## BEND7 BEN domain-containing protein 7, Homo sapiens

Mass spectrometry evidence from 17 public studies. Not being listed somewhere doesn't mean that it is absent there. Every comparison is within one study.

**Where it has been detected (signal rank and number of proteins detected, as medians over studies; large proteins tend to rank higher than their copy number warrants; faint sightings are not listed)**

  pancreas; no. 2400 of 6200 (1 study)
  ovarian tumor; no. 3200 of 8900 (1 study)
  LM2 cells; no. 3500 of 7400 (1 study)
  VL-17A cells; no. 3400 of 6100 (1 study)
  2-cell embryo; no. 3600 of 6100 (1 study)
  COR-L24 cells; no. 4600 of 8500 (1 study)
  A549 cells; no. 5100 of 7900 (1 study)

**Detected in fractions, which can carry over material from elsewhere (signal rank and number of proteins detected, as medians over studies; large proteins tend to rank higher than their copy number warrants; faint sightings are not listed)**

  IMR-90 cells, insoluble fraction; no. 300 of 7300 (1 study)

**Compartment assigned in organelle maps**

  nucleus; NCI-H727 cells

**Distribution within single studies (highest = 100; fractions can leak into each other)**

  HCC1187 cells 100, HCC1954 cells 43, HCC1937 cells 41, MCF7 cells 41, down to LCC2 cells 25

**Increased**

  STIL vs FOXJ1-negative epithelium — laser-microdissected epithelial cells from human fallopian tube lesions and high-grade serous carcinoma — 1.6× (n=8)
  MLN4924 vs DMSO in cysteine-free medium — human HEK293T cells — 2× (n=4)
  apical-out suspension culture vs Matrigel culture, both in differentiation medium for 6 days — human jejunal enteroids derived from adult stem cells — quantified only in Apical-out enteroids (n=4)

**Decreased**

  chronic heat stress 39 °C for 4 days vs 37 °C, Hsp90α knockout — human HEK293T cells — 2.1× (n=3)

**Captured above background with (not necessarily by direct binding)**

  HDAC1-FLAG pull-down vs control pull-down — anti-FLAG pull-downs from human HAP1 cells — quantified only in HDAC1-FLAG (n=3)
  anti-SUMO2/3 IP vs control IgG IP, in SENP3 knockout cells — immunoprecipitates from human U2OS cells — quantified only in KO SUMO2/3 IP (n=3)

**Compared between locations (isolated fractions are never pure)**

  blood vessels vs alveoli — laser-microdissected formalin-fixed paraffin-embedded lung sections from people with idiopathic pulmonary fibrosis — 6.8× higher (n=3)